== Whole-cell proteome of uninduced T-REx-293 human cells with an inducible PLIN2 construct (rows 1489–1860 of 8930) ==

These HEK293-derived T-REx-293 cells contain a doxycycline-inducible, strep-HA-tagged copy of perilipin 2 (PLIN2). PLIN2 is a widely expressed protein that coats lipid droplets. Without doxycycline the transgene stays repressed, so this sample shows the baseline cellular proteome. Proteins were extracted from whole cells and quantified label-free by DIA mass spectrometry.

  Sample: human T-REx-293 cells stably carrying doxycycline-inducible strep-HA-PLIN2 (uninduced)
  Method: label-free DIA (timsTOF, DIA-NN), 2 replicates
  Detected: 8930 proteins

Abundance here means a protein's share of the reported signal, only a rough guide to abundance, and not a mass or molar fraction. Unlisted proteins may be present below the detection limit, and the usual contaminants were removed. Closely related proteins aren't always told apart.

OSBPL9 (Oxysterol-binding protein-related protein 9): 0.014%; COPS5 (COP9 signalosome complex subunit 5): 0.014%; TMED5 (Transmembrane emp24 domain-containing protein 5): 0.014%; FXR2 (RNA-binding protein FXR2): 0.014%; EIF1B/EIF1 (Eukaryotic translation initiation factor 1b): 0.014%; COLGALT1 (Procollagen galactosyltransferase 1): 0.014%; KIF2A (Kinesin-like protein KIF2A): 0.014%; DYNC1LI1 (Cytoplasmic dynein 1 light intermediate chain 1): 0.014%; TOMM34 (Mitochondrial import receptor subunit TOM34): 0.014%; DTL (Denticleless protein homolog): 0.014%; MAPK1 (Mitogen-activated protein kinase 1): 0.014%; TPD52 (Tumor protein D52): 0.014%; BZW1 (eIF5-mimic protein 2): 0.014%.
HDAC1 (Histone deacetylase 1): 0.014%; EIF2B1 (Translation initiation factor eIF2B subunit alpha): 0.014%; NSD2 (Histone-lysine N-methyltransferase NSD2): 0.014%; STX12 (Syntaxin-12): 0.014%; SMARCA4 (SWI/SNF-related matrix-associated actin-dependent regulator of chromatin subfamily A member 4): 0.014%; SUMO1 (Small ubiquitin-related modifier 1): 0.014%; PPP2CA (Serine/threonine-protein phosphatase 2A catalytic subunit alpha isoform): 0.014%; COQ8A (Atypical kinase COQ8A, mitochondrial): 0.014%; PDHX (Pyruvate dehydrogenase protein X component, mitochondrial): 0.014%; MESD (LRP chaperone MESD): 0.014%; NOC4L (Nucleolar complex protein 4 homolog): 0.014%; BAG6 (Large proline-rich protein BAG6): 0.014%; PBK (Lymphokine-activated killer T-cell-originated protein kinase): 0.014%.
ANXA11 (Annexin A11): 0.014%; MRE11 (Double-strand break repair protein MRE11): 0.014%; FLOT1 (Flotillin-1): 0.014%; RRM2 (Ribonucleoside-diphosphate reductase subunit M2): 0.014%; TTC19 (Tetratricopeptide repeat protein 19, mitochondrial): 0.014%; PGM2 (Phosphopentomutase): 0.014%; TMOD3 (Tropomodulin-3): 0.014%; EMC1 (ER membrane protein complex subunit 1): 0.014%; FTL (Ferritin light chain): 0.014%; PLRG1 (Pleiotropic regulator 1): 0.014%; USP10 (Ubiquitin carboxyl-terminal hydrolase 10): 0.014%; LYRM7 (Complex III assembly factor LYRM7): 0.014%; TOMM7 (Mitochondrial import receptor subunit TOM7 homolog): 0.014%.
PWP1 (Periodic tryptophan protein 1 homolog): 0.014%; FABP5 (Fatty acid-binding protein 5): 0.014%; DDX50 (ATP-dependent RNA helicase DDX50): 0.014%; CISD2 (CDGSH iron-sulfur domain-containing protein 2): 0.014%; AHNAK (Neuroblast differentiation-associated protein AHNAK): 0.014%; TSR1 (Pre-rRNA-processing protein TSR1 homolog): 0.014%; CARM1 (Histone-arginine methyltransferase CARM1): 0.014%; DHCR7 (7-dehydrocholesterol reductase): 0.014%; CLTB (Clathrin light chain B): 0.014%; CNOT1 (CCR4-NOT transcription complex subunit 1): 0.014%; TAF15 (TATA-binding protein-associated factor 2N): 0.014%; OCLN (Occludin): 0.014%; RFC4 (Replication factor C subunit 4): 0.014%.
UBE2S (Ubiquitin-conjugating enzyme E2 S): 0.014%; NNT (NAD(P) transhydrogenase, mitochondrial): 0.014%; ACSL1 (Long-chain-fatty-acid--CoA ligase 1): 0.014%; SAMM50 (Sorting and assembly machinery component 50 homolog): 0.014%; AFG3L2 (Mitochondrial inner membrane m-AAA protease component AFG3L2): 0.014%; SBDS (Ribosome maturation protein SBDS): 0.014%; CPSF3 (Cleavage and polyadenylation specificity factor subunit 3): 0.014%; RAP1GDS1 (Rap1 GTPase-GDP dissociation stimulator 1): 0.014%; ZC3HAV1 (Zinc finger CCCH-type antiviral protein 1): 0.014%; MRPS35 (Small ribosomal subunit protein mS35): 0.014%; CERS2 (Ceramide synthase 2): 0.014%; SQSTM1 (Sequestosome-1): 0.014%; SBF1 (Myotubularin-related protein 5): 0.014%.
RRP15 (RRP15-like protein): 0.014%; HTATSF1 (17S U2 SnRNP complex component HTATSF1): 0.014%; HK1 (Hexokinase-1): 0.014%; NUP50 (Nuclear pore complex protein Nup50): 0.014%; ACADSB (Short/branched chain specific acyl-CoA dehydrogenase, mitochondrial): 0.014%; KPNA1 (Importin subunit alpha-5): 0.013%; NOL9 (Polynucleotide 5'-hydroxyl-kinase NOL9): 0.013%; CTNNA1 (Catenin alpha-1): 0.013%; FAF2 (FAS-associated factor 2): 0.013%; SAMHD1 (Deoxynucleoside triphosphate triphosphohydrolase SAMHD1): 0.013%; PET100 (Protein PET100 homolog, mitochondrial): 0.013%; SUGP1 (SURP and G-patch domain-containing protein 1): 0.013%; PODXL (Podocalyxin): 0.013%.
YME1L1 (ATP-dependent zinc metalloprotease YME1L1): 0.013%; SLC7A1 (High affinity cationic amino acid transporter 1): 0.013%; PFKL (ATP-dependent 6-phosphofructokinase, liver type): 0.013%; IKBIP (Inhibitor of nuclear factor kappa-B kinase-interacting protein): 0.013%; NCKAP1 (Nck-associated protein 1): 0.013%; DR1 (Protein Dr1): 0.013%; PFKM (ATP-dependent 6-phosphofructokinase, muscle type): 0.013%; ERP44 (Endoplasmic reticulum resident protein 44): 0.013%; MRPL44 (Large ribosomal subunit protein mL44): 0.013%; MRPL46 (Large ribosomal subunit protein mL46): 0.013%; HSPA14 (Heat shock 70 kDa protein 14): 0.013%; GRSF1 (G-rich sequence factor 1): 0.013%; HEATR3 (HEAT repeat-containing protein 3): 0.013%.
CDC123 (Translation initiation factor eIF2 assembly protein): 0.013%; GRWD1 (Glutamate-rich WD repeat-containing protein 1): 0.013%; TSG101 (Tumor susceptibility gene 101 protein): 0.013%; MRPL9 (Large ribosomal subunit protein bL9m): 0.013%; RBM15 (RNA-binding protein 15): 0.013%; RAB1C/RAB1B (Putative Ras-related protein Rab-1C): 0.013%; GPKOW (G-patch domain and KOW motifs-containing protein): 0.013%; ALDH5A1 (Succinate-semialdehyde dehydrogenase, mitochondrial): 0.013%; ECI2 (Enoyl-CoA delta isomerase 2): 0.013%; TBCE (Tubulin-specific chaperone E): 0.013%; TXNRD1 (Thioredoxin reductase 1, cytoplasmic): 0.013%; CLINT1 (Clathrin interactor 1): 0.013%; PDCD10 (Programmed cell death protein 10): 0.013%.
NPLOC4 (Nuclear protein localization protein 4 homolog): 0.013%; PRDM10 (PR domain zinc finger protein 10): 0.013%; MACROH2A2 (Core histone macro-H2A.2): 0.013%; SCO2 (Protein SCO2 homolog, mitochondrial): 0.013%; EHHADH (Peroxisomal bifunctional enzyme): 0.013%; NUCB1 (Nucleobindin-1): 0.013%; TRMT1 (tRNA (guanine(26)-N(2))-dimethyltransferase): 0.013%; RBM34 (RNA-binding protein 34): 0.013%; KDM1A (Lysine-specific histone demethylase 1A): 0.013%; SNX3 (Sorting nexin-3): 0.013%; ADI1 (Acireductone dioxygenase): 0.013%; USP9X (Ubiquitin carboxyl-terminal hydrolase 9X): 0.013%; G6PD (Glucose-6-phosphate 1-dehydrogenase): 0.013%.
TMED4 (Transmembrane emp24 domain-containing protein 4): 0.013%; XPNPEP1 (Xaa-Pro aminopeptidase 1): 0.013%; COPS8 (COP9 signalosome complex subunit 8): 0.013%; EPB41L3 (Band 4.1-like protein 3): 0.013%; SMARCA2/SMARCA4 (SWI/SNF-related matrix-associated actin-dependent regulator of chromatin subfamily A member 2): 0.013%; TOR1AIP1 (Torsin-1A-interacting protein 1): 0.013%; RFC5 (Replication factor C subunit 5): 0.013%; HYPK (Huntingtin-interacting protein K): 0.013%; KRI1 (Protein KRI1 homolog): 0.013%; CZIB (CXXC motif containing zinc binding protein): 0.013%; NCAPG (Condensin complex subunit 3): 0.013%; EXOSC8 (Exosome complex component RRP43): 0.013%; DNAJC9 (DnaJ homolog subfamily C member 9): 0.013%.
ARL6IP5 (PRA1 family protein 3): 0.013%; GPX1 (Glutathione peroxidase 1): 0.013%; SRRM1 (Serine/arginine repetitive matrix protein 1): 0.013%; RBM10 (RNA-binding protein 10): 0.013%; PPAN (Suppressor of SWI4 1 homolog): 0.013%; LASP1 (LIM and SH3 domain protein 1): 0.013%; PYM1 (Partner of Y14 and mago): 0.013%; LAMTOR1 (Ragulator complex protein LAMTOR1): 0.013%; SEC11A (Signal peptidase complex catalytic subunit SEC11A): 0.013%; CCAR1 (Cell division cycle and apoptosis regulator protein 1): 0.013%; RANBP3 (Ran-binding protein 3): 0.013%; SORD (Sorbitol dehydrogenase): 0.013%; MAP1LC3B2/MAP1LC3B (Microtubule-associated protein 1 light chain 3 beta 2): 0.013%.
WDR82 (WD repeat-containing protein 82): 0.013%; SH2D4A (SH2 domain-containing protein 4A): 0.013%; NAF1 (H/ACA ribonucleoprotein complex non-core subunit NAF1): 0.013%; MRPS2 (Small ribosomal subunit protein uS2m): 0.013%; NDUFC2 (NADH dehydrogenase [ubiquinone] 1 subunit C2): 0.013%; MFAP1 (Microfibrillar-associated protein 1): 0.013%; WBP2 (WW domain-binding protein 2): 0.013%; RIF1 (Telomere-associated protein RIF1): 0.013%; UQCC2 (Ubiquinol-cytochrome c reductase complex assembly factor 2): 0.013%; ADH5 (Alcohol dehydrogenase class-3): 0.013%; PDXP (Chronophin): 0.013%; PYGL (Glycogen phosphorylase, liver form): 0.013%; NOL11 (Nucleolar protein 11): 0.013%.
TIAL1 (Nucleolysin TIAR): 0.013%; DDX52 (Probable ATP-dependent RNA helicase DDX52): 0.013%; AAGAB (Alpha- and gamma-adaptin-binding protein p34): 0.013%; PREP (Prolyl endopeptidase): 0.013%; UNC45A (Protein unc-45 homolog A): 0.013%; MRPS28 (Small ribosomal subunit protein bS1m): 0.013%; COX6B1 (Cytochrome c oxidase subunit 6B1): 0.013%; MRPL58 (Large ribosomal subunit protein mL62): 0.013%; AIP (AH receptor-interacting protein): 0.013%; TPM2 (Tropomyosin beta chain): 0.013%; MRPS18A (Large ribosomal subunit protein mL66): 0.013%; NVL (Nuclear valosin-containing protein-like): 0.013%; CUL4B (Cullin-4B): 0.013%.
PYGB (Glycogen phosphorylase, brain form): 0.013%; MTA1 (Metastasis-associated protein MTA1): 0.013%; GALNT2 (Polypeptide N-acetylgalactosaminyltransferase 2): 0.013%; CIAO1 (Probable cytosolic iron-sulfur protein assembly protein CIAO1): 0.013%; IDH2 (Isocitrate dehydrogenase [NADP], mitochondrial): 0.013%; MRPL48 (Large ribosomal subunit protein mL48): 0.013%; GLS (Glutaminase kidney isoform, mitochondrial): 0.013%; MYO1B (Unconventional myosin-Ib): 0.013%; METAP2 (Methionine aminopeptidase 2): 0.013%; UFL1 (E3 UFM1-protein ligase 1): 0.013%; RGPD3/RGPD8/RANBP2/… (RanBP2-like and GRIP domain-containing protein 3): 0.013%; APEH (Acylamino-acid-releasing enzyme): 0.013%; HUWE1 (E3 ubiquitin-protein ligase HUWE1): 0.013%.
UBQLN4 (Ubiquilin-4): 0.012%; COX6C (Cytochrome c oxidase subunit 6C): 0.012%; CAT (Catalase): 0.012%; TRMT10C (tRNA methyltransferase 10 homolog C): 0.012%; LYPLA1 (Acyl-protein thioesterase 1): 0.012%; PUM1 (Pumilio homolog 1): 0.012%; MRPS31 (Small ribosomal subunit protein mS31): 0.012%; NCOA5 (Nuclear receptor coactivator 5): 0.012%; KIF23 (Kinesin-like protein KIF23): 0.012%; ARPP19 (cAMP-regulated phosphoprotein 19): 0.012%; AHCYL1/AHCYL2 (S-adenosylhomocysteine hydrolase-like protein 1): 0.012%; UBL4A (Ubiquitin-like protein 4A): 0.012%; MRPS9 (Small ribosomal subunit protein uS9m): 0.012%.
AGPS (Alkyldihydroxyacetonephosphate synthase, peroxisomal): 0.012%; SART1 (U4/U6.U5 tri-snRNP-associated protein 1): 0.012%; MRPL22 (Large ribosomal subunit protein uL22m): 0.012%; EXOSC9 (Exosome complex component RRP45): 0.012%; MRPL2 (Large ribosomal subunit protein uL2m): 0.012%; UQCRQ (Cytochrome b-c1 complex subunit 8): 0.012%; GSTK1 (Glutathione S-transferase kappa 1): 0.012%; MMGT1 (ER membrane protein complex subunit 5): 0.012%; MTAP (S-methyl-5'-thioadenosine phosphorylase): 0.012%; CHID1 (Chitinase domain-containing protein 1): 0.012%; RALA (Ras-related protein Ral-A): 0.012%; DPYSL2 (Dihydropyrimidinase-related protein 2): 0.012%; CYC1 (Cytochrome c1, heme protein, mitochondrial): 0.012%.
TNRC18 (Trinucleotide repeat-containing gene 18 protein): 0.012%; CBX1 (Chromobox protein homolog 1): 0.012%; EPS15L1 (Epidermal growth factor receptor substrate 15-like 1): 0.012%; UTP14C/UTP14A (U3 small nucleolar RNA-associated protein 14 homolog C): 0.012%; EIF2A (Eukaryotic translation initiation factor 2A): 0.012%; WDR75 (WD repeat-containing protein 75): 0.012%; EXOSC10 (Exosome complex component 10): 0.012%; MCCC2 (Methylcrotonoyl-CoA carboxylase beta chain, mitochondrial): 0.012%; NUP210 (Nuclear pore membrane glycoprotein 210): 0.012%; SFT2D2 (Vesicle transport protein SFT2B): 0.012%; TLE3 (Transducin-like enhancer protein 3): 0.012%; PRPF3 (U4/U6 small nuclear ribonucleoprotein Prp3): 0.012%; TRIM25 (E3 ubiquitin/ISG15 ligase TRIM25): 0.012%.
FTH1 (Ferritin heavy chain): 0.012%; SMARCE1 (SWI/SNF-related matrix-associated actin-dependent regulator of chromatin subfamily E member 1): 0.012%; ACBD3 (Golgi resident protein GCP60): 0.012%; THOC3 (THO complex subunit 3): 0.012%; COPG1 (Coatomer subunit gamma-1): 0.012%; STT3B (Dolichyl-diphosphooligosaccharide--protein glycosyltransferase subunit STT3B): 0.012%; GMPPA (Mannose-1-phosphate guanylyltransferase regulatory subunit alpha): 0.012%; TMCO1 (Calcium load-activated calcium channel): 0.012%; SEC23B (Protein transport protein Sec23B): 0.012%; MT-CO1 (Cytochrome c oxidase subunit 1): 0.012%; SH3GLB1 (Endophilin-B1): 0.012%; TPP2 (Tripeptidyl-peptidase 2): 0.012%; CLIC4 (Chloride intracellular channel protein 4): 0.012%.
TXNRD2 (Thioredoxin reductase 2, mitochondrial): 0.012%; ALDH1A2 (Retinal dehydrogenase 2): 0.012%; CAMLG (Guided entry of tail-anchored proteins factor CAMLG): 0.012%; HIBADH (3-hydroxyisobutyrate dehydrogenase, mitochondrial): 0.012%; MED16 (Mediator of RNA polymerase II transcription subunit 16): 0.012%; DPP3 (Dipeptidyl peptidase 3): 0.012%; IMPDH1 (Inosine-5'-monophosphate dehydrogenase 1): 0.012%; DNM2 (Dynamin-2): 0.012%; PURA (Transcriptional activator protein Pur-alpha): 0.012%; NIPSNAP2 (Protein NipSnap homolog 2): 0.012%; DNTTIP2 (Deoxynucleotidyltransferase terminal-interacting protein 2): 0.012%; CUL3 (Cullin-3): 0.012%; TARS2 (Threonine--tRNA ligase, mitochondrial): 0.012%.
GNL2 (Nucleolar GTP-binding protein 2): 0.012%; TOMM70 (Mitochondrial import receptor subunit TOM70): 0.012%; HEBP1 (Heme-binding protein 1): 0.012%; BRD2 (Bromodomain-containing protein 2): 0.012%; PLOD1 (Procollagen-lysine,2-oxoglutarate 5-dioxygenase 1): 0.012%; NOSIP (Nitric oxide synthase-interacting protein): 0.012%; TEX10 (Testis-expressed protein 10): 0.012%; PROCR (Endothelial protein C receptor): 0.012%; SERF2 (Small EDRK-rich factor 2): 0.012%; EGLN1 (Egl nine homolog 1): 0.012%; PUS1 (Pseudouridylate synthase 1 homolog): 0.012%; HMGA2 (High mobility group protein HMGI-C): 0.012%; SDCBP (Syntenin-1): 0.012%.
MTPN (Myotrophin): 0.012%; HEBP2 (Heme-binding protein 2): 0.012%; FBXW11/BTRC (F-box/WD repeat-containing protein 11): 0.012%; MTCH2 (Mitochondrial carrier homolog 2): 0.012%; HMOX2 (Heme oxygenase 2): 0.012%; LMO7 (LIM domain only protein 7): 0.012%; PCBD1 (Pterin-4-alpha-carbinolamine dehydratase): 0.012%; MCMBP (Mini-chromosome maintenance complex-binding protein): 0.012%; PRPS1 (Ribose-phosphate pyrophosphokinase 1): 0.012%; MTX1 (Metaxin-1): 0.012%; THOC6 (THO complex subunit 6): 0.012%; LRRC40 (Leucine-rich repeat-containing protein 40): 0.012%; SEH1L (Nucleoporin SEH1): 0.012%.
PAIP1 (Polyadenylate-binding protein-interacting protein 1): 0.012%; KIFBP (KIF-binding protein): 0.012%; SMARCC1 (SWI/SNF complex subunit SMARCC1): 0.012%; EMC4 (ER membrane protein complex subunit 4): 0.012%; COPG2 (Coatomer subunit gamma-2): 0.012%; PKN2 (Serine/threonine-protein kinase N2): 0.012%; PURB (Transcriptional regulator protein Pur-beta): 0.012%; PGM1 (Phosphoglucomutase-1): 0.012%; HSP90AA2P (Heat shock protein HSP 90-alpha A2): 0.012%; PRRC2C (Protein PRRC2C): 0.012%; DSP (Desmoplakin): 0.012%; TOMM22 (Mitochondrial import receptor subunit TOM22 homolog): 0.012%; PRPF4 (U4/U6 small nuclear ribonucleoprotein Prp4): 0.012%.
ARF6 (ADP-ribosylation factor 6): 0.012%; TRIM13 (E3 ubiquitin-protein ligase TRIM13): 0.012%; EFHD2 (EF-hand domain-containing protein D2): 0.012%; NDUFA2 (NADH dehydrogenase [ubiquinone] 1 alpha subcomplex subunit 2): 0.012%; IST1 (IST1 homolog): 0.012%; WTAP (Pre-mRNA-splicing regulator WTAP): 0.012%; PUM3 (Pumilio homolog 3): 0.012%; TMTC3 (Protein O-mannosyl-transferase TMTC3): 0.012%; PGM3 (Phosphoacetylglucosamine mutase): 0.012%; ENO2 (Gamma-enolase): 0.012%; NRDC (Nardilysin): 0.012%; FAF1 (FAS-associated factor 1): 0.012%; PLS1 (Plastin-1): 0.011%.
TIMM10 (Mitochondrial import inner membrane translocase subunit Tim10): 0.011%; DTD1 (D-aminoacyl-tRNA deacylase 1): 0.011%; GFPT1 (Glutamine--fructose-6-phosphate aminotransferase [isomerizing] 1): 0.011%; NCSTN (Nicastrin): 0.011%; EXOSC2 (Exosome complex component RRP4): 0.011%; SUCLG2 (Succinate--CoA ligase [GDP-forming] subunit beta, mitochondrial): 0.011%; NOL7 (U3 small nucleolar RNA-associated protein NOL7): 0.011%; UTP20 (Small subunit processome component 20 homolog): 0.011%; IDI1 (Isopentenyl-diphosphate Delta-isomerase 1): 0.011%; DTYMK (Thymidylate kinase): 0.011%; CTNND1 (Catenin delta-1): 0.011%; TBRG4 (FAST kinase domain-containing protein 4): 0.011%; TACC3 (Transforming acidic coiled-coil-containing protein 3): 0.011%.
CPT1A (Carnitine O-palmitoyltransferase 1, liver isoform): 0.011%; UBE2V2 (Ubiquitin-conjugating enzyme E2 variant 2): 0.011%; CDIPT (CDP-diacylglycerol--inositol 3-phosphatidyltransferase): 0.011%; UQCR10 (Cytochrome b-c1 complex subunit 9): 0.011%; CHLSN (Protein cholesin): 0.011%; LTV1 (Protein LTV1 homolog): 0.011%; RPS29 (Small ribosomal subunit protein uS14): 0.011%; GTPBP1 (GTP-binding protein 1): 0.011%; TIPRL (TIP41-like protein): 0.011%; MPC2 (Mitochondrial pyruvate carrier 2): 0.011%; EPB41 (Protein 4.1): 0.011%; CSRP2 (Cysteine and glycine-rich protein 2): 0.011%; ATP1B1 (Sodium/potassium-transporting ATPase subunit beta-1): 0.011%.
NCBP2 (Nuclear cap-binding protein subunit 2): 0.011%; CSTF3 (Cleavage stimulation factor subunit 3): 0.011%; PMM2 (Phosphomannomutase 2): 0.011%; TRMT112 (Multifunctional methyltransferase subunit TRM112-like protein): 0.011%; FMC1 (Protein FMC1 homolog): 0.011%; CA2 (Carbonic anhydrase 2): 0.011%; SNX2 (Sorting nexin-2): 0.011%; MRPS18B (Small ribosomal subunit protein mS40): 0.011%; PSMD8 (26S proteasome non-ATPase regulatory subunit 8): 0.011%; FKBP11 (Peptidyl-prolyl cis-trans isomerase FKBP11): 0.011%; EDC3 (Enhancer of mRNA-decapping protein 3): 0.011%; IPO9 (Importin-9): 0.011%; IRF2BP2 (Interferon regulatory factor 2-binding protein 2): 0.011%.
PSMD14 (26S proteasome non-ATPase regulatory subunit 14): 0.011%; FAM50A (Protein FAM50A): 0.011%; GCLM (Glutamate--cysteine ligase regulatory subunit): 0.011%; SNX5 (Sorting nexin-5): 0.011%; EML4 (Echinoderm microtubule-associated protein-like 4): 0.011%; CSNK2A2 (Casein kinase II subunit alpha'): 0.011%; MMAB (Corrinoid adenosyltransferase MMAB): 0.011%; WDR5 (WD repeat-containing protein 5): 0.011%; UAP1 (UDP-N-acetylhexosamine pyrophosphorylase): 0.011%; SH3GL1 (Endophilin-A2): 0.011%; MT-ATP6 (ATP synthase F(0) complex subunit a): 0.011%; KGD4 (Alpha-ketoglutarate dehydrogenase component 4): 0.011%; CDC73 (Parafibromin): 0.011%.
SEC16A (Protein transport protein Sec16A): 0.011%; QTRT1 (Queuine tRNA-ribosyltransferase catalytic subunit 1): 0.011%; MRPL43 (Large ribosomal subunit protein mL43): 0.011%; MAP1B (Microtubule-associated protein 1B): 0.011%; BAX (Apoptosis regulator BAX): 0.011%; NDUFB4 (NADH dehydrogenase [ubiquinone] 1 beta subcomplex subunit 4): 0.011%; POLR2B (DNA-directed RNA polymerase II subunit RPB2): 0.011%; NBN (Nibrin): 0.011%; DIS3 (Exosome complex exonuclease RRP44): 0.011%; MRM2 (rRNA methyltransferase 2, mitochondrial): 0.011%; TMSB10 (Thymosin beta-10): 0.011%; DDI2 (Protein DDI1 homolog 2): 0.011%; CSK (Tyrosine-protein kinase CSK): 0.011%.
SRP54 (Signal recognition particle subunit SRP54): 0.011%; XPOT (Exportin-T): 0.011%; PPP4C (Serine/threonine-protein phosphatase 4 catalytic subunit): 0.011%; EIF2B3 (Translation initiation factor eIF2B subunit gamma): 0.011%; CASK (Peripheral plasma membrane protein CASK): 0.011%; PCLO (Protein piccolo): 0.011%; CBFB (Core-binding factor subunit beta): 0.011%; SRPRA (Signal recognition particle receptor subunit alpha): 0.011%.